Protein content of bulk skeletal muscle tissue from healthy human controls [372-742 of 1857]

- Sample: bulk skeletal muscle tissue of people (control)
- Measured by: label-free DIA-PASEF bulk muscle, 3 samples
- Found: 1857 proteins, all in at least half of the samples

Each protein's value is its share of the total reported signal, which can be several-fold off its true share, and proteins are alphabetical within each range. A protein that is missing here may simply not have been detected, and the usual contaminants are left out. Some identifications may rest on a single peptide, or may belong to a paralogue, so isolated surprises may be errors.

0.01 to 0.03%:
- AAMDC [Q9H7C9]
- ABHD14B [Q96IU4]
- ACO1 [P21399]
- ACTC1 [P68032]
- ADH1B [P00325]
- ADH5 [P11766]
- ADSL [P30566]
- AHCY [P23526]
- AHNAK [Q09666]
- AIFM1 [O95831]
- AK2 [P54819]
- ALDH1B1 [P30837]
- ALDH2 [P05091]
- ALDH4A1 [P30038]
- ALDH5A1 [P51649]
- ALDH9A1 [P49189]
- ANK1 [P16157]
- ANXA7 [P20073]
- AOC3 [Q16853]
- APOA2 [P02652]
- APOA4 [P06727]
- APOC1 [P02654]
- APOOL [Q6UXV4]
- ASB2 [Q96Q27]
- ATIC [P31939]
- ATP1A2 [P50993]
- ATP1B1 [P05026]
- ATP5F1D [P30049]
- ATP5MK [Q96IX5]
- BANF1 [O75531]
- BCL2L13 [Q9BXK5]
- BSG [P35613]
- BZW2 [Q9Y6E2]
- C1QBP [Q07021]
- CAB39 [Q9Y376]
- CACNA1S [Q13698]
- CACNA2D1 [P54289]
- CACNB1 [Q02641]
- CACNG1 [Q06432]
- CAMK2A [Q9UQM7]
- CAMK2D [Q13557]
- CAMK2G [Q13555]
- CANX [P27824]
- CAPN1 [P07384]
- CAPN2 [P17655]
- CAPN3 [P20807]
- CAPNS1 [P04632]
- CAPZB [P47756]
- CAVIN4 [Q5BKX8]
- CCT7 [Q99832]
- CDH13 [P55290]
- CFL1 [P23528]
- CHCHD3 [Q9NX63]
- CIRBP [Q14011]
- COL15A1 [P39059]
- COL4A1 [P02462]
- COL6A2 [P12110]
- COL6A3 [P12111]
- COQ3 [Q9NZJ6]
- COQ5 [Q5HYK3]
- COQ6 [Q9Y2Z9]
- CORO6 [Q6QEF8]
- COX7C [P15954]
- CPA3 [P15088]
- CPT1B [Q92523]
- CRYZ [Q08257]
- CTSD [P07339]
- CUTA [O60888]
- CZIB [Q9NWV4]
- DDAH1 [O94760]
- DHRS7C [A6NNS2]
- DIABLO [Q9NR28]
- DLST [P36957]
- DMD [P11532]
- DNPH1 [O43598]
- DPYSL3 [Q14195]
- DYSF [O75923]
- ECH1 [Q13011]
- ECI2 [O75521]
- EEF1B2 [P24534]
- EEF1D [P29692]
- EIF1 [P41567]
- EIF4A2 [Q14240]
- ELOC [Q15369]
- EPHX1 [P07099]
- ETFDH [Q16134]
- FABP4 [P15090]
- FBN1 [P35555]
- FERMT2 [Q96AC1]
- FHL3 [Q13643]
- FHOD1 [Q9Y613]
- FLNA [P21333]
- FXR1 [P51114]
- GAMT [Q14353]
- GBE1 [Q04446]
- GC [P02774]
- GGCT [O75223]
- GPD1L [Q8N335]
- GPT [P24298]
- GSTM1 [P09488]
- GSTM3 [P21266]
- GSTP1 [P09211]
- GSTT1 [P30711]
- HDGF [P51858]
- HHATL [Q9HCP6]
- HIBCH [Q6NVY1]
- HINT2 [Q9BX68]
- HNRNPA2B1 [P22626]
- HNRNPDL [O14979]
- HNRNPH1 [P31943]
- HNRNPK [P61978]
- HNRNPU [Q00839]
- HSPA4 [P34932]
- HSPA5 [P11021]
- HSPA9 [P38646]
- HSPB3 [Q12988]
- HSPG2 [P98160]
- IARS2 [Q9NSE4]
- IDH1 [O75874]
- IDH3A [P50213]
- IDH3B [O43837]
- IGKV4-1 [P06312]
- IGLC2 [P0DOY2]
- IMPA1 [P29218]
- IPO5 [O00410]
- JSRP1 [Q96MG2]
- KCNC1 [P48547]
- KGD4 [P82909]
- KPNA4 [O00629]
- L2HGDH [Q9H9P8]
- LACTB [P83111]
- LAP3 [P28838]
- LMNB2 [Q03252]
- LRPPRC [P42704]
- LRRC20 [Q8TCA0]
- LRRC47 [Q8N1G4]
- LTA4H [P09960]
- LYRM7 [Q5U5X0]
- MACROH2A1 [O75367]
- MAP2K6 [P52564]
- MAP4 [P27816]
- MAPK1 [P28482]
- MAPT [P10636]
- ME1 [P48163]
- ME2 [P23368]
- MECR [Q9BV79]
- MGST3 [O14880]
- MIF [P14174]
- MPC2 [O95563]
- MPI [P34949]
- MT-ATP6 [P00846]
- MT-ATP8 [P03928]
- MT-ND5 [P03915]
- MYL6 [P60660]
- MYLK2 [Q9H1R3]
- MYOZ3 [Q8TDC0]
- MYPN [Q86TC9]
- NACA [E9PAV3]
- NAP1L4 [Q99733]
- NCL [P19338]
- NDRG2 [Q9UN36]
- NDUFA12 [Q9UI09]
- NDUFA5 [Q16718]
- NDUFA6 [P56556]
- NDUFB8 [O95169]
- NDUFB9 [Q9Y6M9]
- NDUFS5 [O43920]
- NDUFS6 [O75380]
- NDUFV2 [P19404]
- NIPSNAP3B [Q9BS92]
- NOL3 [O60936]
- NPM1 [P06748]
- OLA1 [Q9NTK5]
- PABPC4 [Q13310]
- PBXIP1 [Q96AQ6]
- PCBD1 [P61457]
- PCBP1 [Q15365]
- PDAP1 [Q13442]
- PDHX [O00330]
- PDIA3 [P30101]
- PDLIM1 [O00151]
- PFN1 [P07737]
- PFN2 [P35080]
- PGD [P52209]
- PGM5 [Q15124]
- PGP [A6NDG6]
- PIN1 [Q13526]
- PLIN3 [O60664]
- PLIN4 [Q96Q06]
- PNP [P00491]
- PNPO [Q9NVS9]
- POLG [P54098]
- PPP1CB [P62140]
- PPP1R2 [P41236]
- PPP1R3A [Q16821]
- PRELP [P51888]
- PRKAR2A [P13861]
- PSMA5 [P28066]
- PSMA6 [P60900]
- PSMA7 [O14818]
- PSMB1 [P20618]
- PSMB2 [P49721]
- PSMC3 [P17980]
- PSMC6 [P62333]
- PSMD11 [O00231]
- PSMD2 [Q13200]
- PSMD4 [P55036]
- PSME1 [Q06323]
- PVALB [P20472]
- RAB12 [Q6IQ22]
- RAB7A [P51149]
- RABGAP1 [Q9Y3P9]
- RAD23B [P54727]
- RBP4 [P02753]
- RNH1 [P13489]
- RPIA [P49247]
- RPL10A [P62906]
- RPL6 [Q02878]
- RPS12 [P25398]
- RPS14 [P62263]
- RPS18 [P62269]
- RPS20 [P60866]
- RPS27 [P42677]
- RPS6KA6 [Q9UK32]
- RPS9 [P46781]
- RYR1 [P21817]
- S100A10 [P60903]
- S100A13 [Q99584]
- S100A9 [P06702]
- SAR1B [Q9Y6B6]
- SERPINA3 [P01011]
- SERPINA4 [P29622]
- SERPINB1 [P30740]
- SERPINB6 [P35237]
- SERPINC1 [P01008]
- SGCA [Q16586]
- SGCB [Q16585]
- SGCG [Q13326]
- SLC16A1 [P53985]
- SLC4A1 [P02730]
- SLIRP [Q9GZT3]
- SLMAP [Q14BN4]
- SPTB [P11277]
- ST13 [P50502]
- STBD1 [O95210]
- SYNPO2L [Q9H987]
- TAGLN [Q01995]
- TALDO1 [P37837]
- TCAP [O15273]
- TINAGL1 [Q9GZM7]
- TPP1 [O14773]
- TPSB2 [P20231]
- TST [Q16762]
- TUBA1B [P68363]
- TUBA8 [Q9NY65]
- TUBB [P07437]
- TXLNB [Q8N3L3]
- TXNDC17 [Q9BRA2]
- TXNRD1 [Q16881]
- UBA1 [P22314]
- UBE2L3 [P68036]
- UBE2V2 [Q15819]
- UNC45B [Q8IWX7]
- USP14 [P54578]
- VAPA [Q9P0L0]
- VCP [P55072]
- VPS13D [Q5THJ4]
- VTN [P04004]
- WARS1 [P23381]
- XIRP1 [Q702N8]
- YWHAG [P61981]
- YWHAZ [P63104]
- ZC3H8 [Q8N5P1]

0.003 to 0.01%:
- A1BG [P04217]
- AKR7A2 [O43488]
- APEH [P13798]
- ARF1 [P84077]
- CALU [O43852]
- CAND2 [O75155]
- CCT2 [P78371]
- CDC42 [P60953]
- CFH [P08603]
- COPS4 [Q9BT78]
- COPS8 [Q99627]
- COQ10A [Q96MF6]
- CP [P00450]
- CPT2 [P23786]
- CYFIP1 [Q7L576]
- DCTN2 [Q13561]
- DDB1 [Q16531]
- DNM1L [O00429]
- DPP3 [Q9NY33]
- ECHDC3 [Q96DC8]
- EIF4H [Q15056]
- ELOB [Q15370]
- FAH [P16930]
- FAHD1 [Q6P587]
- FKBP1A [P62942]
- FUNDC2 [Q9BWH2]
- GATAD2B [Q8WXI9]
- GSTK1 [Q9Y2Q3]
- GSTZ1 [O43708]
- H1-2 [P16403]
- HK1 [P19367]
- HSPB8 [Q9UJY1]
- KPNA1 [P52294]
- KPNB1 [Q14974]
- KTI12 [Q96EK9]
- LAMB2 [P55268]
- LANCL1 [O43813]
- LMOD2 [Q6P5Q4]
- MCTS1 [Q9ULC4]
- MLIP [Q5VWP3]
- MRPL13 [Q9BYD1]
- MTCH2 [Q9Y6C9]
- MTX2 [O75431]
- MYBPH [Q13203]
- NAPA [P54920]
- NDUFB7 [P17568]
- NID1 [P14543]
- NIPSNAP3A [Q9UFN0]
- NT5C1A [Q9BXI3]
- PAFAH1B1 [P43034]
- PCYOX1 [Q9UHG3]
- PDCD5 [O14737]
- PGAM1 [P18669]
- PHKA1 [P46020]
- PHKB [Q93100]
- PHKG1 [Q16816]
- PPA1 [Q15181]
- PPIB [P23284]
- PRKAA2 [P54646]
- PRKAB2 [O43741]
- PRKCSH [P14314]
- PRPS1 [P60891]
- PSMA3 [P25788]
- PSMC1 [P62191]
- PSMD6 [Q15008]
- PTGES3 [Q15185]
- PTRHD1 [Q6GMV3]
- PURA [Q00577]
- QDPR [P09417]
- RAB11B [Q15907]
- RBM3 [P98179]
- RPL12 [P30050]
- RPL15 [P61313]
- RPL21 [P46778]
- RPL27 [P61353]
- RPL27A [P46776]
- RPL5 [P46777]
- RPL7A [P62424]
- RPS15A [P62244]
- RPS17 [P08708]
- RPS7 [P62081]
- S100A6 [P06703]
- SCCPDH [Q8NBX0]
- SIRT5 [Q9NXA8]
- SLC22A25 [Q6T423]
- SLC25A20 [O43772]
- SPTA1 [P02549]
- TFAM [Q00059]
- THAP4 [Q8WY91]
- TIMM44 [O43615]
- TOM1 [O60784]
- TRIP10 [Q15642]
- TWF2 [Q6IBS0]
- TXNL1 [O43396]
- UBE2D3 [P61077]
- UCHL1 [P09936]
- UQCR11 [O14957]
- VBP1 [P61758]